# Autophagy-related 16, isoform F (Atg16), Drosophila melanogaster

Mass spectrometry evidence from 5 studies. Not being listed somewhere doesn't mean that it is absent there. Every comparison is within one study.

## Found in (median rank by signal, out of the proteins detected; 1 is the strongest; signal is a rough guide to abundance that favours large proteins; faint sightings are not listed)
* S2R+ cells | no. 2000 of 4200 (1 study)
* testis | no. 3100 of 5700 (1 study)
* prepupa | no. 4800 of 6900 (1 study)

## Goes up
* P. entomophila infection (6 h) vs uninfected, in dissected guts of adult male Drosophila melanogaster: 1.7× (n=5)
* P. entomophila infection (16 h) vs uninfected, in dissected guts of adult male Drosophila melanogaster: 1.8× (n=5)
* P. entomophila infection (16 h) vs uninfected, in dissected guts of adult female Drosophila melanogaster: 1.9× (n=5)

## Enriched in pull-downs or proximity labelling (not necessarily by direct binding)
* active TurboID-Rab2 Q65L vs inactive TurboID-Rab2 S20N, in streptavidin pull-downs of biotinylated proteins from flies with pan-neuronal expression of TurboID-Rab2: 2.1× (n=4)